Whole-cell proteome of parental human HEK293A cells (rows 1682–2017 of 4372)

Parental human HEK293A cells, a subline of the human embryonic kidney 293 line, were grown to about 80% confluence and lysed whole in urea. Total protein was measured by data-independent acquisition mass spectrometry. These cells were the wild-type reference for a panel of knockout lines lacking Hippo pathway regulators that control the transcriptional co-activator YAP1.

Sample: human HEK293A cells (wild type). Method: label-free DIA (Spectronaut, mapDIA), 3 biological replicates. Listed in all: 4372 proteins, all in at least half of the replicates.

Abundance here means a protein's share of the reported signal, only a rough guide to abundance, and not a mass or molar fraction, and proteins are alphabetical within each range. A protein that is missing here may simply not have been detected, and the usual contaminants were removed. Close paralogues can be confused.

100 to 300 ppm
AARS2 (Alanine--tRNA ligase, mitochondrial)
ALDH3A2 (Aldehyde dehydrogenase family 3 member A2)
ALG5 (Dolichyl-phosphate beta-glucosyltransferase)
ANKRD17 (Ankyrin repeat domain-containing protein 17)
ARAP1 (Arf-GAP with Rho-GAP domain, ANK repeat and PH domain-containing protein 1)
ARFGAP1 (ADP-ribosylation factor GTPase-activating protein 1)
ARMC1 (Armadillo repeat-containing protein 1)
ARMC6 (Armadillo repeat-containing protein 6)
ATP6AP2 (Renin receptor)
ATP6V1C1 (V-type proton ATPase subunit C 1)
C11orf54 (Ester hydrolase C11orf54)
CAB39 (Calcium-binding protein 39)
CD47 (Leukocyte surface antigen CD47)
CNOT3 (CCR4-NOT transcription complex subunit 3)
CNOT9 (CCR4-NOT transcription complex subunit 9)
CNPY3 (Protein canopy homolog 3)
COMMD9 (COMM domain-containing protein 9)
COPS6 (COP9 signalosome complex subunit 6)
CPSF1 (Cleavage and polyadenylation specificity factor subunit 1)
CYFIP1 (Cytoplasmic FMR1-interacting protein 1)
DNAJC2 (DnaJ homolog subfamily C member 2)
DYNLRB1 (Dynein light chain roadblock-type 1)
EI24 (Etoposide-induced protein 2.4 homolog)
ERLIN1 (Erlin-1)
ESYT2 (Extended synaptotagmin-2)
EXOC4 (Exocyst complex component 4)
EXOSC3 (Exosome complex component RRP40)
FAHD1 (Oxaloacetate tautomerase FAHD1, mitochondrial)
FAIM (Fas apoptotic inhibitory molecule 1)
GNG10 (Guanine nucleotide-binding protein G(I)/G(S)/G(O) subunit gamma-10)
GNPNAT1 (Glucosamine 6-phosphate N-acetyltransferase)
GTF2B (Transcription initiation factor IIB)
GTF3C5 (General transcription factor 3C polypeptide 5)
HDAC1 (Histone deacetylase 1)
HDAC2 (Histone deacetylase 2)
ILK (Scaffold protein ILK)
IMPDH1 (Inosine-5'-monophosphate dehydrogenase 1)
LACTB2 (Endoribonuclease LACTB2)
LIN7C (Protein lin-7 homolog C)
LONP1 (Lon protease homolog, mitochondrial)
MMS19 (MMS19 nucleotide excision repair protein homolog)
MRPL40 (Large ribosomal subunit protein mL40)
MRPL43 (Large ribosomal subunit protein mL43)
MRPL53 (Large ribosomal subunit protein mL53)
MRPS18A (Large ribosomal subunit protein mL66)
MRPS18B (Small ribosomal subunit protein mS40)
MRPS6 (Small ribosomal subunit protein bS6m)
MRRF (Ribosome-recycling factor, mitochondrial)
NDUFA10 (NADH dehydrogenase [ubiquinone] 1 alpha subcomplex subunit 10, mitochondrial)
NDUFV1 (NADH dehydrogenase [ubiquinone] flavoprotein 1, mitochondrial)
NENF (Neudesin)
NEU1 (Sialidase-1)
NLN (Neurolysin, mitochondrial)
NRBP1 (Nuclear receptor-binding protein)
NUDCD1 (NudC domain-containing protein 1)
NUP153 (Nuclear pore complex protein Nup153)
NUP62 (Nuclear pore glycoprotein p62)
OGT (UDP-N-acetylglucosamine--peptide N-acetylglucosaminyltransferase 110 kDa subunit)
PAAF1 (Proteasomal ATPase-associated factor 1)
PAPSS1 (Bifunctional 3'-phosphoadenosine 5'-phosphosulfate synthase 1)
PAPSS2 (Bifunctional 3'-phosphoadenosine 5'-phosphosulfate synthase 2)
PEF1 (Peflin)
PEX14 (Peroxisomal membrane protein PEX14)
PIGK (GPI-anchor transamidase)
PIK3C2A (Phosphatidylinositol 4-phosphate 3-kinase C2 domain-containing subunit alpha)
PLAA (Phospholipase A-2-activating protein)
POLD2 (DNA polymerase delta subunit 2)
POLR1C (DNA-directed RNA polymerases I and III subunit RPAC1)
PPID (Peptidyl-prolyl cis-trans isomerase D)
PRCP (Lysosomal Pro-X carboxypeptidase)
PRPF3 (U4/U6 small nuclear ribonucleoprotein Prp3)
QARS1 (Glutamine--tRNA ligase)
RAB1A (Ras-related protein Rab-1A)
RBM28 (RNA-binding protein 28)
RETREG3 (Reticulophagy regulator 3)
RPP30 (Ribonuclease P protein subunit p30)
RTN1 (Reticulon-1)
SCRIB (Protein scribble homolog)
SKP2 (S-phase kinase-associated protein 2)
SMAP1 (Stromal membrane-associated protein 1)
SPART (Spartin)
SRPRA (Signal recognition particle receptor subunit alpha)
STAG2 (Cohesin subunit SA-2)
TEX264 (Testis-expressed protein 264)
TMEM205 (Transmembrane protein 205)
TNKS1BP1 (182 kDa tankyrase-1-binding protein)
TRA2B (Transformer-2 protein homolog beta)
TUBB8 (Tubulin beta-8 chain)
TWF2 (Twinfilin-2)
UBE2O ((E3-independent) E2 ubiquitin-conjugating enzyme)
UBE3C (Ubiquitin-protein ligase E3C)
UCHL3 (Ubiquitin carboxyl-terminal hydrolase isozyme L3)
UQCRQ (Cytochrome b-c1 complex subunit 8)
VPS28 (Vacuolar protein sorting-associated protein 28 homolog)
WDR18 (WD repeat-containing protein 18)
WDR26 (WD repeat-containing protein 26)
XRCC1 (DNA repair protein XRCC1)
YTHDF3 (YTH domain-containing family protein 3)
ZMPSTE24 (CAAX prenyl protease 1 homolog)
ZW10 (Centromere/kinetochore protein zw10 homolog)

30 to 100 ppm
ABCD3 (ATP-binding cassette sub-family D member 3)
ACAA1 (3-ketoacyl-CoA thiolase, peroxisomal)
ACACA (Acetyl-CoA carboxylase 1)
ACO1 (Cytoplasmic aconitate hydratase)
ACOX1 (Peroxisomal acyl-coenzyme A oxidase 1)
ACYP1 (Acylphosphatase-1)
ADPRS (ADP-ribosylhydrolase ARH3)
AGPS (Alkyldihydroxyacetonephosphate synthase, peroxisomal)
AIFM2 (Ferroptosis suppressor protein 1)
ALDH1B1 (Aldehyde dehydrogenase X, mitochondrial)
AMFR (E3 ubiquitin-protein ligase AMFR)
ANAPC7 (Anaphase-promoting complex subunit 7)
ANKFY1 (Rabankyrin-5)
AP3D1 (AP-3 complex subunit delta-1)
APBB1 (Amyloid beta precursor protein binding family B member 1)
ARF6 (ADP-ribosylation factor 6)
ARHGAP17 (Rho GTPase-activating protein 17)
ARHGEF2 (Rho guanine nucleotide exchange factor 2)
ARPC1B (Actin-related protein 2/3 complex subunit 1B)
ASCC3 (Activating signal cointegrator 1 complex subunit 3)
ATP13A1 (Endoplasmic reticulum transmembrane helix translocase)
AUP1 (Lipid droplet-regulating VLDL assembly factor AUP1)
B3GAT3 (Galactosylgalactosylxylosylprotein 3-beta-glucuronosyltransferase 3)
BCAS2 (Pre-mRNA-splicing factor SPF27)
BCKDHB (2-oxoisovalerate dehydrogenase subunit beta, mitochondrial)
C1orf122 (Uncharacterized protein C1orf122)
CBX3 (Chromobox protein homolog 3)
CCDC22 (Coiled-coil domain-containing protein 22)
CCDC25 (Coiled-coil domain-containing protein 25)
CCDC43 (Coiled-coil domain-containing protein 43)
CD151 (CD151 antigen)
CD2BP2 (CD2 antigen cytoplasmic tail-binding protein 2)
CD81 (CD81 antigen)
CD9 (CD9 antigen)
CDC73 (Parafibromin)
CDK7 (Cyclin-dependent kinase 7)
CDK9 (Cyclin-dependent kinase 9)
CHCHD3 (MICOS complex subunit MIC19)
CHMP1A (Charged multivesicular body protein 1a)
CHMP4A (Charged multivesicular body protein 4a)
CHPF (Chondroitin sulfate synthase 2)
CLASP1 (CLIP-associating protein 1)
CMAS (N-acylneuraminate cytidylyltransferase)
COA6 (Cytochrome c oxidase assembly factor 6 homolog)
COQ8A (Atypical kinase COQ8A, mitochondrial)
CPT2 (Carnitine O-palmitoyltransferase 2, mitochondrial)
CRIP2 (Cysteine-rich protein 2)
CSNK2A1 (Casein kinase II subunit alpha)
CSNK2A2 (Casein kinase II subunit alpha')
CSRP2 (Cysteine and glycine-rich protein 2)
CTSC (Dipeptidyl peptidase 1)
CYB5R1 (NADH-cytochrome b5 reductase 1)
CZIB (CXXC motif containing zinc binding protein)
DDB2 (DNA damage-binding protein 2)
DDX27 (Probable ATP-dependent RNA helicase DDX27)
DHX36 (ATP-dependent DNA/RNA helicase DHX36)
DIS3 (Exosome complex exonuclease RRP44)
DNAJB6 (DnaJ homolog subfamily B member 6)
DNPEP (Aspartyl aminopeptidase)
DRG2 (Developmentally-regulated GTP-binding protein 2)
ECHDC1 (Ethylmalonyl-CoA decarboxylase)
EDC3 (Enhancer of mRNA-decapping protein 3)
EEA1 (Early endosome antigen 1)
EED (Polycomb protein EED)
EIF2B2 (Translation initiation factor eIF2B subunit beta)
EIF2B4 (Translation initiation factor eIF2B subunit delta)
EIF2D (Eukaryotic translation initiation factor 2D)
ERC1 (ELKS/Rab6-interacting/CAST family member 1)
EXOSC1 (Exosome complex component CSL4)
FAM136A (Protein FAM136A)
FBXO3 (F-box only protein 3)
FBXO7 (F-box only protein 7)
FIP1L1 (Pre-mRNA 3'-end-processing factor FIP1)
FKBP9 (Peptidyl-prolyl cis-trans isomerase FKBP9)
FLII (Protein flightless-1 homolog)
FLOT1 (Flotillin-1)
FUCA1 (Tissue alpha-L-fucosidase)
GADD45GIP1 (Large ribosomal subunit protein mL64)
GALNT7 (N-acetylgalactosaminyltransferase 7)
GEMIN4 (Gem-associated protein 4)
GLB1 (Beta-galactosidase)
GLUL (Glutamine synthetase)
GLYR1 (Cytokine-like nuclear factor N-PAC)
GMDS (GDP-mannose 4,6 dehydratase)
GNG12 (Guanine nucleotide-binding protein G(I)/G(S)/G(O) subunit gamma-12)
GOPC (Golgi-associated PDZ and coiled-coil motif-containing protein)
GOSR1 (Golgi SNAP receptor complex member 1)
GPHN (Gephyrin)
GPX8 (Probable glutathione peroxidase 8)
GRK2 (Beta-adrenergic receptor kinase 1)
GSTK1 (Glutathione S-transferase kappa 1)
GSTM3 (Glutathione S-transferase Mu 3)
GTF3C1 (General transcription factor 3C polypeptide 1)
GTF3C4 (General transcription factor 3C polypeptide 4)
GTPBP1 (GTP-binding protein 1)
HCCS (Holocytochrome c-type synthase)
HEXIM1 (Protein HEXIM1)
HNRNPH2 (Heterogeneous nuclear ribonucleoprotein H2)
HSPA14 (Heat shock 70 kDa protein 14)
HTATIP2 (Protein HTATIP2)
IDH3G (Isocitrate dehydrogenase [NAD] subunit gamma, mitochondrial)
IDI1 (Isopentenyl-diphosphate Delta-isomerase 1)
IFT25 (Intraflagellar transport protein 25 homolog)
IFT27 (Intraflagellar transport protein 27 homolog)
INPPL1 (Phosphatidylinositol 3,4,5-trisphosphate 5-phosphatase 2)
IPO11 (Importin-11)
IRF2BP1 (Interferon regulatory factor 2-binding protein 1)
IWS1 (Protein IWS1 homolog)
KDM1A (Lysine-specific histone demethylase 1A)
KDM3B (Lysine-specific demethylase 3B)
KPNA3 (Importin subunit alpha-4)
LANCL2 (LanC-like protein 2)
LARP7 (La-related protein 7)
LAS1L (Ribosomal biogenesis protein LAS1L)
LIG1 (DNA ligase 1)
LMAN2L (VIP36-like protein)
LMF2 (Lipase maturation factor 2)
LYRM7 (Complex III assembly factor LYRM7)
MAP7D1 (MAP7 domain-containing protein 1)
MCU (Calcium uniporter protein, mitochondrial)
ME1 (NADP-dependent malic enzyme)
MGMT (Methylated-DNA--protein-cysteine methyltransferase)
MIEN1 (Migration and invasion enhancer 1)
MOCS3 (Adenylyltransferase and sulfurtransferase MOCS3)
MRPL1 (Large ribosomal subunit protein uL1m)
MRPL10 (Large ribosomal subunit protein uL10m)
MRPL16 (Large ribosomal subunit protein uL16m)
MRPL2 (Large ribosomal subunit protein uL2m)
MRPL20 (Large ribosomal subunit protein bL20m)
MRPL48 (Large ribosomal subunit protein mL48)
MRPL58 (Large ribosomal subunit protein mL62)
MRPS15 (Small ribosomal subunit protein uS15m)
MRPS30 (Large ribosomal subunit protein mL65)
MT-CYB (Cytochrome b)
MTA1 (Metastasis-associated protein MTA1)
MYCBP (c-Myc-binding protein)
NAGK (N-acetyl-D-glucosamine kinase)
NARS2 (Asparaginyl-tRNA synthetase)
NASP (Nuclear autoantigenic sperm protein)
NCAPD3 (Condensin-2 complex subunit D3)
NDUFA2 (NADH dehydrogenase [ubiquinone] 1 alpha subcomplex subunit 2)
NDUFA9 (NADH dehydrogenase [ubiquinone] 1 alpha subcomplex subunit 9, mitochondrial)
NDUFAB1 (Acyl carrier protein, mitochondrial)
NDUFAF4 (NADH dehydrogenase [ubiquinone] 1 alpha subcomplex assembly factor 4)
NDUFS8 (NADH dehydrogenase [ubiquinone] iron-sulfur protein 8, mitochondrial)
NECAP1 (Adaptin ear-binding coat-associated protein 1)
NECTIN2 (Nectin-2)
NEDD8 (Ubiquitin-like protein NEDD8)
NKRF (NF-kappa-B-repressing factor)
NME4 (Nucleoside diphosphate kinase, mitochondrial)
NOP14 (Nucleolar protein 14)
NT5C2 (Cytosolic purine 5'-nucleotidase)
NT5DC1 (5'-nucleotidase domain-containing protein 1)
NUDT1 (Oxidized purine nucleoside triphosphate hydrolase)
NUDT19 (Acyl-coenzyme A diphosphatase NUDT19)
NUFIP2 (FMR1-interacting protein NUFIP2)
NUP214 (Nuclear pore complex protein Nup214)
OGA (Protein O-GlcNAcase)
OGDH (2-oxoglutarate dehydrogenase complex component E1)
OTULIN (Ubiquitin thioesterase otulin)
P4HA1 (Prolyl 4-hydroxylase subunit alpha-1)
PALS2 (Protein PALS2)
PARD3 (Partitioning defective 3 homolog)
PC (Pyruvate carboxylase, mitochondrial)
PDCL (Phosducin-like protein)
PDXK (Pyridoxal kinase)
PEX5 (Peroxisomal targeting signal 1 receptor)
PIGS (GPI-anchor transamidase component PIGS)
PITHD1 (PITH domain-containing protein 1)
PM20D2 (Xaa-Arg dipeptidase)
POLD3 (DNA polymerase delta subunit 3)
POLR1G (DNA-directed RNA polymerase I subunit RPA34)
PON2 (Serum paraoxonase/arylesterase 2)
PPIL4 (Peptidyl-prolyl cis-trans isomerase-like 4)
PPP2R5D (Serine/threonine-protein phosphatase 2A 56 kDa regulatory subunit delta isoform)
PRAF2 (PRA1 family protein 2)
PRIM1 (DNA primase small subunit)
PRMT3 (Protein arginine N-methyltransferase 3)
PRPF38A (Pre-mRNA-splicing factor 38A)
PSIP1 (PC4 and SFRS1-interacting protein)
PUM1 (Pumilio homolog 1)
RAB34 (Ras-related protein Rab-34)
RAB5A (Ras-related protein Rab-5A)
RFC1 (Replication factor C subunit 1)
RFC3 (Replication factor C subunit 3)
RO60 (RNA-binding protein RO60)
ROCK2 (Rho-associated protein kinase 2)
RPA2 (Replication protein A 32 kDa subunit)
RPS6KB1 (Ribosomal protein S6 kinase beta-1)
RRP15 (RRP15-like protein)
SART1 (U4/U6.U5 tri-snRNP-associated protein 1)
SCML2 (Sex comb on midleg-like protein 2)
SCYL2 (SCY1-like protein 2)
SFXN2 (Sideroflexin-2)
SLC12A2 (Solute carrier family 12 member 2)
SLC25A10 (Mitochondrial dicarboxylate carrier)
SLC25A13 (Electrogenic aspartate/glutamate antiporter SLC25A13, mitochondrial)
SLFN11 (Schlafen family member 11)
SLK (STE20-like serine/threonine-protein kinase)
SMARCE1 (SWI/SNF-related matrix-associated actin-dependent regulator of chromatin subfamily E member 1)
SNX1 (Sorting nexin-1)
SPCS1 (Signal peptidase complex subunit 1)
SRP19 (Signal recognition particle 19 kDa protein)
SRP54 (Signal recognition particle subunit SRP54)
SRSF9 (Serine/arginine-rich splicing factor 9)
STRN (Striatin)
STT3B (Dolichyl-diphosphooligosaccharide--protein glycosyltransferase subunit STT3B)
SYTL4 (Synaptotagmin-like protein 4)
TARDBP (TAR DNA-binding protein 43)
TBC1D13 (TBC1 domain family member 13)
TBRG4 (FAST kinase domain-containing protein 4)
TCAF1 (TRPM8 channel-associated factor 1)
TCEA1 (Transcription elongation factor A protein 1)
THRAP3 (Thyroid hormone receptor-associated protein 3)
TIMM8A (Mitochondrial import inner membrane translocase subunit Tim8 A)
TMEM70 (Transmembrane protein 70, mitochondrial)
TMX4 (Thioredoxin-related transmembrane protein 4)
TRIR (Telomerase RNA component interacting RNase)
TSNAX (Translin-associated protein X)
TXNL4A (Thioredoxin-like protein 4A)
U2SURP (U2 snRNP-associated SURP motif-containing protein)
UAP1 (UDP-N-acetylhexosamine pyrophosphorylase)
UBA3 (NEDD8-activating enzyme E1 catalytic subunit)
UBE2C (Ubiquitin-conjugating enzyme E2 C)
UBE2Z (Ubiquitin-conjugating enzyme E2 Z)
UBE3A (Ubiquitin-protein ligase E3A)
UBFD1 (Ubiquitin domain-containing protein UBFD1)
UBQLN4 (Ubiquilin-4)
UFL1 (E3 UFM1-protein ligase 1)
UPP1 (Uridine phosphorylase 1)
VASP (Vasodilator-stimulated phosphoprotein)
VMP1 (Vacuole membrane protein 1)
WIPF2 (WAS/WASL-interacting protein family member 2)
XRCC4 (DNA repair protein XRCC4)
ZCCHC3 (Zinc finger CCHC domain-containing protein 3)
ZNF598 (E3 ubiquitin-protein ligase ZNF598)